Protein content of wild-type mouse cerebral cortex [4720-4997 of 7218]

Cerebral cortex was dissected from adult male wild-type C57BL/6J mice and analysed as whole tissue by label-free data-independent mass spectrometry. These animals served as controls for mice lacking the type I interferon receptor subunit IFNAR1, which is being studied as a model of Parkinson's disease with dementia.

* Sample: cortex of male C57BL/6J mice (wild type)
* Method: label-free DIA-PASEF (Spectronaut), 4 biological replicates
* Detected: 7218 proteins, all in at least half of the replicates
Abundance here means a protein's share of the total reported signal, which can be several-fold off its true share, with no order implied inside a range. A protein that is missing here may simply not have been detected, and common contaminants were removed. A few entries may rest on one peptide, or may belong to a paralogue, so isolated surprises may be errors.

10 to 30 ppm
* Abcg2
* Abraxas2
* Acadsb
* Adhfe1
* Ago3
* Aifm2
* Als2
* Ankrd28
* Ankrd46
* Apc
* Arhgef18
* Atg2b
* Atg4b
* Atpaf2
* Atrx
* Bad
* Baz1b
* Bbs9
* Bcap31
* Bckdk
* Bcl7b
* Bmpr2
* Brcc3
* Brd4
* Brinp2
* Brinp3
* Bud31
* C4b
* Cacnb2
* Carmil1
* Casp3
* Cblb
* Cbr4
* Ccdc141
* Ccs
* Cd2ap
* Cdc16
* Cdh12
* Cdh9
* Cdk5rap3
* Cherp
* Clcc1
* Clcn7
* Cln8
* Clock
* Cnnm1
* Cntnap5a
* Cog4
* Commd6
* Coq3
* Ctbp2
* Ctdnep1
* Ctps2
* Ctu1
* Cuedc2
* Cul9
* Cwc15
* Cyb5r4
* Cybc1
* Cyp2s1
* Dab1
* Daglb
* Dcaf8
* Ddx25
* Degs1
* Dffa
* Dhx36
* Dipk2a
* Dock10
* Dock7
* Dpcd
* Dph2
* Eefsec
* Eif2b1
* Eif2b2
* Eif4g3
* Elac2
* Elapor2
* Eml5
* Entpd3
* Epha5
* Erbin
* Ergic3
* Erlec1
* Ero1a
* Esyt1
* Evl
* Exosc1
* Fads1
* Faim
* Fam117b
* Fbln5
* Fbxo7
* Fcho1
* Fgf1
* Fip1l1
* Flrt2
* Fryl
* Gab1
* Gab2
* Gan
* Gemin4
* Gfm2
* Gmip
* Golph3
* Grik3
* Grik5
* Gtf2f2
* Gys1
* Hemk2
* Higd1a
* Hmbox1
* Hypk
* Il18
* Itch
* Itga7
* Iws1
* Kat7
* Kcnb1
* Kcnh7
* Kcnj12
* Kcnj9
* Kcnq5
* Kcnt2
* Kctd13
* Kctd6
* Kdelr1
* Kif21b
* Lgi2
* Lhpp
* Lrba
* Lrrc4
* Luc7l3
* Lysmd1
* Mavs
* Mgrn1
* Mib1
* Micos10
* Minpp1
* Mobp
* Mon2
* Mrpl13
* Mrpl21
* Mrpl30
* Mrpl4
* Mrpl42
* Mrpl9
* Mta3
* Myl4
* Nav1
* Nbas
* Nmbr
* Npdc1
* Nt5c3b
* Nt5e
* Nufip2
* Nup155
* Nup37
* Nyap2
* Osbpl9
* Otub2
* Otud7b
* Oxld1
* Pard6b
* Pbdc1
* Pcdhga11
* Pcmtd2
* Pdzd8
* Pex1
* Phc3
* Phkg1
* Pik3r4
* Plekhb2
* Plxdc2
* Podxl
* Pomgnt2
* Ppcdc
* Ppfia4
* Ppfibp1
* Ppil3
* Prkag2
* Prkci
* Prpf31
* Prr36
* Psmg2
* Ptgs1
* Ptpn12
* Q6PIU9, Uncharacterized protein FLJ45252 homolog
* Q8VE95, UPF0598 protein C8orf82 homolog
* R3hdm1
* Rab26
* Rbck1
* Rbm42
* Rdh13
* Retreg3
* Rhot2
* Rigi
* Ripor1
* Rnf2
* Rnf25
* Rnf31
* Robo2
* Rps6ka4
* Rps6ka5
* Ryr3
* Samhd1
* Senp3
* Septin10
* Serpinb8
* Serpinf2
* Sestd1
* Sh2d3c
* Shtn1
* Slc25a16
* Slc25a33
* Slc30a6
* Slc35a4
* Slc35f1
* Slc35f6
* Smarcc1
* Sorcs1
* Sorcs2
* Spg7
* Sphk2
* Spry2
* Sptlc2
* Stambpl1
* Stard10
* Stat5b
* Stk38
* Sugp2
* Supt5h
* Syt5
* Syt6
* Taok2
* Tatdn1
* Tax1bp1
* Tbc1d13
* Tbc1d22a
* Tbc1d23
* Tcf25
* Telo2
* Tenm2
* Tgfbrap1
* Tgs1
* Thoc3
* Tiam2
* Timm10b
* Timmdc1
* Tmbim1
* Tmem135
* Tmem163
* Tmem186
* Tmem243
* Tmsb15b1
* Tor1aip1
* Tpd52l1
* Trmt61a
* Trmu
* Tsc22d4
* Tstd3
* Ubald1
* Ube2v2
* Ube3b
* Unc80
* Uprt
* Usp10
* Usp25
* Vps37c
* Vps52
* Wdr81
* Xpo6
* Ybx1
* Yod1
* Zc3h4
* Znrd2
* Znrf2
* Zpr1